Title: Small molecules in homemade cow's milk yogurt fermented with a Kroger culture

For this sample, Horizon-brand cow's milk was fermented at home using a Kroger yogurt culture as the bacterial starter. Metabolites were extracted in ethanol and measured by reverse-phase LC-MS/MS in positive mode; names are based on library matches of fragment spectra and cover only a small set of compounds.

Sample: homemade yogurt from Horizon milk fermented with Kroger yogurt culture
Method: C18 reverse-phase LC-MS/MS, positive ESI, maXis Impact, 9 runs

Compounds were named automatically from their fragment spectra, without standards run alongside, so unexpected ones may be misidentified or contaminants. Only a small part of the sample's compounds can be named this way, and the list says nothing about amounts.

{"compound": "Tryptophan", "runs_seen_in": "9/9"}
{"compound": "Lumichrome", "runs_seen_in": "7/9"}
{"compound": "Glycerophosphocholine", "runs_seen_in": "6/9"}
{"compound": "N6-Threonylcarbamoyladenosine", "runs_seen_in": "4/9"}
{"compound": "Pantothenic acid", "runs_seen_in": "4/9"}
{"compound": "Riboflavin", "runs_seen_in": "4/9"}
{"compound": "Phenylalanine", "runs_seen_in": "3/9"}

The identifications include B vitamins from the milk or the starter bacteria (riboflavin, pantothenic acid) and lumichrome, a light-breakdown product of riboflavin. They also include the free aromatic amino acids tryptophan and phenylalanine, along with glycerophosphocholine and the tRNA-derived nucleoside N6-threonylcarbamoyladenosine.